# ZMO0915 P-type Cu(+) transporter in Zymomonas mobilis

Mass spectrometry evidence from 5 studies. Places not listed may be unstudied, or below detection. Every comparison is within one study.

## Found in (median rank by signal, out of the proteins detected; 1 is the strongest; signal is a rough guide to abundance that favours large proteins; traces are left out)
  cultured cells: #980 of 1600 (3 studies, 950 to 1100)

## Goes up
  cell pellets of Zymomonas mobilis ZM4 expressing Caulobacter crescentus glycosyl hydrolase GH3 | cellobiose-adapted growth vs glucose growth | 4.4x (n=3)
  cell pellets of Zymomonas mobilis ZM4 expressing Caulobacter crescentus glycosyl hydrolase GH3 | sucrose-adapted growth vs glucose growth | 2.1x (n=3)
  extracellular fraction (culture supernatant) of Zymomonas mobilis ZM4 expressing Caulobacter crescentus glycosyl hydrolase GH3 | cellobiose-adapted growth vs glucose growth | quantified only in cellobiose (n=3)
  Zymomonas mobilis ZM4 cells grown in rich medium with glucose | aerobic vs anaerobic growth, rich medium, growth phase | 2.4x (n=3)
  Zymomonas mobilis ZM4 cells grown in rich medium with glucose | aerobic vs anaerobic growth, rich medium, stationary phase | 1.6x (n=3)
  Zymomonas mobilis ZM4 cells grown in minimal medium with glucose vs Zymomonas mobilis ZM4 cells grown in rich medium with glucose | minimal vs rich medium, anaerobic, growth phase | 2.3x (n=3)
  anaerobic minimal-medium cultures of Zymomonas mobilis ZM4 grown on glucose | 6 h vs first sample during ammonium-limited shift to N2 fixation | 3.5x (n=3)

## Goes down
  Zymomonas mobilis ZM4 cultures grown anaerobically | 25% hydrolysate vs minimal medium | 1.7x (n=3)
  Zymomonas mobilis ZM4 cultures grown anaerobically | 50% hydrolysate vs minimal medium | 2.4x (n=3)
  Zymomonas mobilis ZM4 cultures grown anaerobically | 100% hydrolysate vs minimal medium | 2x (n=3)